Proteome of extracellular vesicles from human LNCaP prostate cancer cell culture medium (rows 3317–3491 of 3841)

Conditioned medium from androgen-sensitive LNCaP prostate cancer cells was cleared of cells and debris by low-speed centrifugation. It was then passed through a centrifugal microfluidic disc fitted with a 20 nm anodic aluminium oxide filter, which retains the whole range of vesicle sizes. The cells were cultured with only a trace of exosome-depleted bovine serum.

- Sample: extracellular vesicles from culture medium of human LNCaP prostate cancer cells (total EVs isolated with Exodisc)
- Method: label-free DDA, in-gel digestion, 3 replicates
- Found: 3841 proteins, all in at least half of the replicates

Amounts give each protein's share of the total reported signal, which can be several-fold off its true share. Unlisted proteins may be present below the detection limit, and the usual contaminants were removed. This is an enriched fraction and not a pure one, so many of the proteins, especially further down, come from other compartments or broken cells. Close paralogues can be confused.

3317. VRK1 (Serine/threonine-protein kinase VRK1) [3.2 ppm, known location: nucleus and cytoplasm]
3318. ZCCHC8 (Zinc finger CCHC domain-containing protein 8) [3.2 ppm, known location: nucleus and nucleoplasm]
3319. SRC (Proto-oncogene tyrosine-protein kinase Src) [3.2 ppm, known location: cell membrane and mitochondrion]
3320. INTS3 (Integrator complex subunit 3) [3.2 ppm, known location: nucleus and cytoplasm]
3321. FAM98A (Protein FAM98A) [3.2 ppm]
3322. LRRN1 (Leucine-rich repeat neuronal protein 1) [3.2 ppm, known location: membrane]
3323. GTPBP10 (GTP-binding protein 10) [3.2 ppm, known location: nucleus and nucleolus]
3324. MRPS2 (Small ribosomal subunit protein uS2m) [3.2 ppm, known location: mitochondrion]
3325. PPP1R8 (Nuclear inhibitor of protein phosphatase 1) [3.2 ppm, known location: nucleus and cytoplasm]
3326. IMPACT (Protein IMPACT) [3.2 ppm, known location: cytoplasm]
3327. GOLGA1 (Golgin subfamily A member 1) [3.2 ppm, known location: Golgi and cytoplasmic vesicle]
3328. AFG2B (ATPase family gene 2 protein homolog B) [3.2 ppm, known location: cytoplasm and cytoskeleton]
3329. TACC2 (Transforming acidic coiled-coil-containing protein 2) [3.1 ppm, known location: cytoplasm and nucleus]
3330. DNAJB4 (DnaJ homolog subfamily B member 4) [3.1 ppm, known location: cytoplasm and cell membrane]
3331. TMT1A (Thiol S-methyltransferase TMT1A) [3.1 ppm, known location: lipid droplet and endoplasmic reticulum]
3332. MRPS5 (Small ribosomal subunit protein uS5m) [3.1 ppm, known location: mitochondrion]
3333. ENO3 (Beta-enolase) [3.1 ppm, known location: cytoplasm]
3334. ARID2 (AT-rich interactive domain-containing protein 2) [3.1 ppm, known location: nucleus]
3335. TERF2 (Telomeric repeat-binding factor 2) [3.1 ppm, known location: nucleus and chromosome]
3336. DAGLB (Diacylglycerol lipase-beta) [3.1 ppm, known location: cell membrane]
3337. EDC3 (Enhancer of mRNA-decapping protein 3) [3.1 ppm, known location: cytoplasm and p-body]
3338. PUS1 (Pseudouridylate synthase 1 homolog) [3.1 ppm, known location: mitochondrion and nucleus]
3339. RAB9A (Ras-related protein Rab-9A) [3.1 ppm, known location: cell membrane and endoplasmic reticulum]
3340. OCRL (Inositol polyphosphate 5-phosphatase OCRL) [3.1 ppm, known location: cytoplasmic vesicle and phagosome membrane]
3341. TBC1D1 (TBC1 domain family member 1) [3.1 ppm, known location: nucleus]
3342. MRPL3 (Large ribosomal subunit protein uL3m) [3.1 ppm, known location: mitochondrion]
3343. RPL32 (Large ribosomal subunit protein eL32) [3.1 ppm, known location: cytoplasm]
3344. UBQLN1 (Ubiquilin-1) [3.1 ppm, known location: cytoplasm and nucleus]
3345. MTHFD1L (Monofunctional C1-tetrahydrofolate synthase, mitochondrial) [3.1 ppm, known location: mitochondrion]
3346. MORC2 (ATPase MORC2) [3.1 ppm, known location: nucleus and cytoplasm]
3347. RDH10 (Retinol dehydrogenase 10) [3.1 ppm, known location: microsome membrane and endoplasmic reticulum]
3348. CHST12 (Carbohydrate sulfotransferase 12) [3 ppm, known location: Golgi]
3349. DIABLO (Diablo IAP-binding mitochondrial protein) [3 ppm, known location: mitochondrion and cytoplasm]
3350. SNX8 (Sorting nexin-8) [3 ppm, known location: early endosome membrane]
3351. UBE2E2 (Ubiquitin-conjugating enzyme E2 E2) [3 ppm]
3352. L2HGDH (L-2-hydroxyglutarate dehydrogenase, mitochondrial) [3 ppm, known location: mitochondrion]
3353. MRPL13 (Large ribosomal subunit protein uL13m) [3 ppm, known location: mitochondrion]
3354. STK24 (Serine/threonine-protein kinase 24) [3 ppm, known location: cytoplasm and nucleus]
3355. PTRH1 (Peptidyl-tRNA hydrolase) [3 ppm]
3356. CDK12 (Cyclin-dependent kinase 12) [3 ppm, known location: nucleus]
3357. NCBP2 (Nuclear cap-binding protein subunit 2) [3 ppm, known location: nucleus and cytoplasm]
3358. EPN2 (Epsin-2) [3 ppm, known location: cytoplasm and cytoplasmic vesicle]
3359. ELP2 (Elongator complex protein 2) [3 ppm, known location: cytoplasm and nucleus]
3360. UBE2R2 (Ubiquitin-conjugating enzyme E2 R2) [3 ppm]
3361. WWP2 (NEDD4-like E3 ubiquitin-protein ligase WWP2) [3 ppm, known location: nucleus]
3362. PLEK (Pleckstrin) [3 ppm]
3363. PTPRA (Receptor-type tyrosine-protein phosphatase alpha) [3 ppm, known location: cell membrane and cell junction]
3364. KAT7 (Histone acetyltransferase KAT7) [2.9 ppm, known location: nucleus and chromosome]
3365. UGGT2 (UDP-glucose:glycoprotein glucosyltransferase 2) [2.9 ppm, known location: endoplasmic reticulum]
3366. GPRC5C (G-protein coupled receptor family C group 5 member C) [2.9 ppm, known location: cell membrane and cytoplasmic vesicle membrane]
3367. ELP3 (Elongator complex protein 3) [2.9 ppm, known location: cytoplasm and nucleus]
3368. TMEM41A (Transmembrane protein 41A) [2.9 ppm, known location: membrane]
3369. ANKRD50 (Ankyrin repeat domain-containing protein 50) [2.9 ppm, known location: endosome]
3370. TERF2IP (Telomeric repeat-binding factor 2-interacting protein 1) [2.9 ppm, known location: nucleus and cytoplasm]
3371. NSUN6 (tRNA (cytosine(72)-C(5))-methyltransferase NSUN6) [2.9 ppm, known location: cytoplasm]
3372. NADSYN1 (Glutamine-dependent NAD(+) synthetase) [2.9 ppm]
3373. AGR2 (Anterior gradient protein 2 homolog) [2.9 ppm, known location: secreted and endoplasmic reticulum]
3374. WWP1 (NEDD4-like E3 ubiquitin-protein ligase WWP1) [2.9 ppm, known location: cytoplasm and cell membrane]
3375. UBE2H (Ubiquitin-conjugating enzyme E2 H) [2.9 ppm]
3376. GTF3C5 (General transcription factor 3C polypeptide 5) [2.9 ppm, known location: nucleus]
3377. PREB (Guanine nucleotide-exchange factor SEC12) [2.9 ppm, known location: endoplasmic reticulum and nucleus]
3378. PPIL4 (Peptidyl-prolyl cis-trans isomerase-like 4) [2.9 ppm, known location: nucleus]
3379. CHTF18 (Chromosome transmission fidelity protein 18 homolog) [2.9 ppm, known location: nucleus]
3380. MBOAT2 (Membrane-bound glycerophospholipid O-acyltransferase 2) [2.9 ppm, known location: endoplasmic reticulum]
3381. MRPL47 (Large ribosomal subunit protein uL29m) [2.8 ppm, known location: mitochondrion]
3382. RBM22 (Pre-mRNA-splicing factor RBM22) [2.8 ppm, known location: nucleus and cytoplasm]
3383. ZBTB10 (Zinc finger and BTB domain-containing protein 10) [2.8 ppm, known location: nucleus]
3384. MLH1 (DNA mismatch repair protein Mlh1) [2.8 ppm, known location: nucleus and chromosome]
3385. RAB27B (Ras-related protein Rab-27B) [2.8 ppm, known location: membrane and late endosome]
3386. DUSP12 (Dual specificity protein phosphatase 12) [2.8 ppm, known location: nucleus and cytoplasm]
3387. COMMD9 (COMM domain-containing protein 9) [2.8 ppm, known location: nucleus and cytoplasmic vesicle]
3388. MRPL58 (Large ribosomal subunit protein mL62) [2.8 ppm, known location: mitochondrion]
3389. HGFAC (Hepatocyte growth factor activator serine protease) [2.8 ppm, known location: secreted]
3390. MRPS35 (Small ribosomal subunit protein mS35) [2.8 ppm, known location: mitochondrion]
3391. CEP131 (Centrosomal protein of 131 kDa) [2.8 ppm, known location: cytoplasm and cytoskeleton]
3392. PLXNA1 (Plexin-A1) [2.8 ppm, known location: cell membrane]
3393. ASCC1 (Activating signal cointegrator 1 complex subunit 1) [2.8 ppm, known location: nucleus]
3394. SNAP23 (Synaptosomal-associated protein 23) [2.8 ppm, known location: cell membrane and synapse]
3395. PAM (Peptidyl-glycine alpha-amidating monooxygenase) [2.8 ppm, known location: cytoplasmic vesicle and secretory vesicle membrane]
3396. CRKL (Crk-like protein) [2.8 ppm]
3397. PALS1 (Protein PALS1) [2.8 ppm, known location: Golgi and cell membrane]
3398. TMCO1 (Calcium load-activated calcium channel) [2.8 ppm, known location: endoplasmic reticulum and Golgi]
3399. STX6 (Syntaxin-6) [2.8 ppm, known location: Golgi and recycling endosome membrane]
3400. DIAPH2 (Protein diaphanous homolog 2) [2.8 ppm, known location: cytoplasm and cytosol]
3401. DNASE2 (Deoxyribonuclease-2-alpha) [2.8 ppm, known location: lysosome]
3402. WDR89 (WD repeat-containing protein 89) [2.7 ppm]
3403. DENND10 (DENN domain-containing protein 10) [2.7 ppm, known location: late endosome]
3404. DMAC2L (ATP synthase subunit s, mitochondrial) [2.7 ppm, known location: mitochondrion]
3405. FAM20B (Glycosaminoglycan xylosylkinase) [2.7 ppm, known location: Golgi]
3406. ACOX3 (Peroxisomal acyl-coenzyme A oxidase 3) [2.7 ppm, known location: peroxisome]
3407. GRAMD1A (Protein Aster-A) [2.7 ppm, known location: endoplasmic reticulum and cell membrane]
3408. TAF15 (TATA-binding protein-associated factor 2N) [2.7 ppm, known location: nucleus and cytoplasm]
3409. ALG1 (Chitobiosyldiphosphodolichol beta-mannosyltransferase) [2.7 ppm, known location: endoplasmic reticulum]
3410. PTPN1 (Tyrosine-protein phosphatase non-receptor type 1) [2.7 ppm, known location: endoplasmic reticulum]
3411. MIDEAS (Mitotic deacetylase-associated SANT domain protein) [2.6 ppm, known location: nucleus]
3412. INHBB (Inhibin beta B chain) [2.6 ppm, known location: secreted]
3413. TIMM29 (Mitochondrial import inner membrane translocase subunit Tim29) [2.6 ppm, known location: mitochondrion]
3414. UTP4 (U3 small nucleolar RNA-associated protein 4 homolog) [2.6 ppm, known location: nucleus and nucleolus]
3415. ERBIN (Erbin) [2.6 ppm, known location: cell junction and hemidesmosome]
3416. RNPS1 (RNA-binding protein with serine-rich domain 1) [2.6 ppm, known location: nucleus and cytoplasm]
3417. TCOF1 (Treacle protein) [2.6 ppm, known location: nucleus and nucleolus]
3418. C8orf82 (UPF0598 protein C8orf82) [2.6 ppm]
3419. HEATR3 (HEAT repeat-containing protein 3) [2.6 ppm]
3420. BTF3 (Transcription factor BTF3) [2.6 ppm, known location: cytoplasm and nucleus]
3421. INSR (Insulin receptor) [2.6 ppm, known location: cell membrane and late endosome]
3422. MAPKAPK2 (MAP kinase-activated protein kinase 2) [2.6 ppm, known location: cytoplasm and nucleus]
3423. CAST (Calpastatin) [2.6 ppm]
3424. TRMT6 (tRNA (adenine(58)-N(1))-methyltransferase non-catalytic subunit TRM6) [2.6 ppm, known location: nucleus]
3425. YTHDF1 (YTH domain-containing family protein 1) [2.6 ppm, known location: cytoplasm and p-body]
3426. CROT (Peroxisomal carnitine O-octanoyltransferase) [2.6 ppm, known location: peroxisome]
3427. ACAD8 (Isobutyryl-CoA dehydrogenase, mitochondrial) [2.6 ppm, known location: mitochondrion]
3428. RBBP5 (Retinoblastoma-binding protein 5) [2.6 ppm, known location: nucleus]
3429. IBA57 (Iron-sulfur cluster assembly factor IBA57, mitochondrial) [2.6 ppm, known location: mitochondrion]
3430. LAD1 (Ladinin-1) [2.6 ppm, known location: secreted and extracellular space]
3431. ERLEC1 (Endoplasmic reticulum lectin 1) [2.5 ppm, known location: endoplasmic reticulum]
3432. VPS33B (Vacuolar protein sorting-associated protein 33B) [2.5 ppm, known location: late endosome membrane and lysosome]
3433. NHSL3 (NHS-like protein 3) [2.5 ppm]
3434. RFX3 (Transcription factor RFX3) [2.5 ppm, known location: nucleus]
3435. GTF2H4 (General transcription factor IIH subunit 4) [2.5 ppm, known location: nucleus]
3436. GSTM2 (Glutathione S-transferase Mu 2) [2.5 ppm, known location: cytoplasm]
3437. PTDSS1 (Phosphatidylserine synthase 1) [2.5 ppm, known location: endoplasmic reticulum]
3438. CWC22 (Pre-mRNA-splicing factor CWC22 homolog) [2.5 ppm, known location: nucleus]
3439. CIAO3 (Cytosolic iron-sulfur assembly component 3) [2.5 ppm]
3440. HINT2 (Adenosine 5'-monophosphoramidase HINT2) [2.5 ppm, known location: mitochondrion]
3441. MRPL11 (Large ribosomal subunit protein uL11m) [2.5 ppm, known location: mitochondrion]
3442. KLHDC4 (Kelch domain-containing protein 4) [2.5 ppm]
3443. MRPS25 (Small ribosomal subunit protein mS25) [2.5 ppm, known location: mitochondrion]
3444. MTPAP (Poly(A) RNA polymerase, mitochondrial) [2.5 ppm, known location: cytoplasm and mitochondrion]
3445. RLIG1 (RNA ligase 1) [2.4 ppm]
3446. SNRPE (Small nuclear ribonucleoprotein E) [2.4 ppm, known location: cytoplasm and cytosol]
3447. MSMO1 (Methylsterol monooxygenase 1) [2.4 ppm, known location: endoplasmic reticulum]
3448. MRPS18A (Large ribosomal subunit protein mL66) [2.4 ppm, known location: mitochondrion]
3449. FBXO3 (F-box only protein 3) [2.4 ppm, known location: nucleus]
3450. RDH14 (Retinol dehydrogenase 14) [2.4 ppm]
3451. TELO2 (Telomere length regulation protein TEL2 homolog) [2.4 ppm, known location: cytoplasm and membrane]
3452. ZNF326 (DBIRD complex subunit ZNF326) [2.4 ppm, known location: nucleus]
3453. FKBP2 (Peptidyl-prolyl cis-trans isomerase FKBP2) [2.4 ppm, known location: endoplasmic reticulum]
3454. MARVELD1 (MARVEL domain-containing protein 1) [2.4 ppm, known location: cell membrane and cytoplasm]
3455. AP3M1 (AP-3 complex subunit mu-1) [2.4 ppm, known location: Golgi and cytoplasmic vesicle membrane]
3456. AMDHD2 (N-acetylglucosamine-6-phosphate deacetylase) [2.3 ppm]
3457. ARHGAP18 (Rho GTPase-activating protein 18) [2.3 ppm, known location: cytoplasm]
3458. TEX264 (Testis-expressed protein 264) [2.3 ppm, known location: endoplasmic reticulum and cytoplasmic vesicle]
3459. DDHD1 (Phospholipase DDHD1) [2.3 ppm, known location: cytoplasm]
3460. DDHD2 (Triacylglycerol hydrolase DDHD2) [2.3 ppm, known location: cytoplasm and cytosol]
3461. FST (Follistatin) [2.3 ppm, known location: secreted and nucleus]
3462. USP54 (Ubiquitin carboxyl-terminal hydrolase 54) [2.3 ppm]
3463. RPF2 (Ribosome production factor 2 homolog) [2.3 ppm, known location: nucleus and nucleolus]
3464. RHOT1 (Mitochondrial Rho GTPase 1) [2.3 ppm, known location: mitochondrion]
3465. TUBA8 (Tubulin alpha-8 chain) [2.3 ppm, known location: cytoplasm and cytoskeleton]
3466. MAP2K6 (Dual specificity mitogen-activated protein kinase kinase 6) [2.3 ppm, known location: nucleus and cytoplasm]
3467. TMTC3 (Protein O-mannosyl-transferase TMTC3) [2.3 ppm, known location: membrane and endoplasmic reticulum]
3468. ITPA (Inosine triphosphate pyrophosphatase) [2.3 ppm, known location: cytoplasm]
3469. AAGAB (Alpha- and gamma-adaptin-binding protein p34) [2.3 ppm, known location: cytoplasm and cytosol]
3470. CCNB1 (G2/mitotic-specific cyclin-B1) [2.3 ppm, known location: cytoplasm and nucleus]
3471. SFXN2 (Sideroflexin-2) [2.3 ppm, known location: mitochondrion]
3472. PARVA (Alpha-parvin) [2.3 ppm, known location: cell junction and focal adhesion]
3473. SLC38A2 (Sodium-coupled neutral amino acid symporter 2) [2.3 ppm, known location: cell membrane]
3474. TUBGCP3 (Gamma-tubulin complex component 3) [2.3 ppm, known location: cytoplasm and cytoskeleton]
3475. CLYBL (Citramalyl-CoA lyase, mitochondrial) [2.3 ppm, known location: mitochondrion]
3476. TPRG1L (Tumor protein p63-regulated gene 1-like protein) [2.3 ppm, known location: cytoplasmic vesicle and secretory vesicle]
3477. DAB2 (Disabled homolog 2) [2.2 ppm, known location: cytoplasm and cytoplasmic vesicle]
3478. SGPP1 (Sphingosine-1-phosphate phosphatase 1) [2.2 ppm, known location: endoplasmic reticulum and cell membrane]
3479. PEA15 (Astrocytic phosphoprotein PEA-15) [2.2 ppm, known location: cytoplasm]
3480. INTS6 (Integrator complex subunit 6) [2.2 ppm, known location: nucleus and chromosome]
3481. VPS50 (Syndetin) [2.2 ppm, known location: recycling endosome and membrane]
3482. PHAX (Phosphorylated adapter RNA export protein) [2.2 ppm, known location: nucleus and nucleoplasm]
3483. RASSF3 (Ras association domain-containing protein 3) [2.2 ppm, known location: cytoplasm and cytoskeleton]
3484. PIK3R4 (Phosphoinositide 3-kinase regulatory subunit 4) [2.2 ppm, known location: late endosome and cytoplasmic vesicle]
3485. ATXN2 (Ataxin-2) [2.2 ppm, known location: cytoplasm]
3486. VPS35L (VPS35 endosomal protein-sorting factor-like) [2.2 ppm, known location: membrane and endosome]
3487. MVD (Diphosphomevalonate decarboxylase) [2.2 ppm, known location: cytoplasm]
3488. MYO9B (Unconventional myosin-IXb) [2.2 ppm, known location: cytoplasm and cell cortex]
3489. SCRN3 (Secernin-3) [2.2 ppm]
3490. SLC39A7 (Zinc transporter SLC39A7) [2.2 ppm, known location: endoplasmic reticulum and Golgi]
3491. CAPN5 (Calpain-5) [2.2 ppm]